**MGAL_10B056553 (ATP synthase subunit alpha), Mytilus galloprovincialis**

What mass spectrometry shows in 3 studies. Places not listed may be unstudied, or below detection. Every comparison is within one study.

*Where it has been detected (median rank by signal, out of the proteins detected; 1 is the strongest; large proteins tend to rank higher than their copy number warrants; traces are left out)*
- oocytes | #9 of 2700 (1 study)
- gill | #21 of 3600 (1 study)
- hemocytes | #23 of 1100 (1 study)